## Endothelial colony forming cells from children with biallelic MADD mutations compared with healthy donors

MADD is a guanine nucleotide exchange factor that activates the small GTPases Rab3 and Rab27. These Rabs are recruited to Weibel-Palade bodies, the granules in which endothelial cells store von Willebrand factor, and take part in their exocytosis. Children who carry two defective copies of MADD have a multisystem disorder that can include low plasma von Willebrand factor and bleeding. Endothelial colony forming cells were grown from the blood of affected children and of healthy donors and analysed as whole cells.

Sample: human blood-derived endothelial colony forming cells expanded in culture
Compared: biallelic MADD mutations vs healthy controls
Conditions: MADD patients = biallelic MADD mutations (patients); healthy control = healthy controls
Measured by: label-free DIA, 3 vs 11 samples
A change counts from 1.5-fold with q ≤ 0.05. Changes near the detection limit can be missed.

Of 8414 proteins compared, none was higher and 2 lower in “MADD patients” than in “healthy control”.

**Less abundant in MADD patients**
Ras-related protein Rab-3D (RAB3D)	1.8×, q=0.002

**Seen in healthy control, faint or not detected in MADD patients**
MAP kinase-activating death domain protein (MADD)	11/11 replicates

MADD was detected in the healthy donors' cells but not in the patients' cells, consistent with loss of the protein. Rab3D, also lower in patients, is a Weibel-Palade body Rab whose activation depends on MADD; its lower level may reflect reduced stability of the inactive GTPase. Each patient is a separate primary cell line, so only a few individuals underlie the comparison.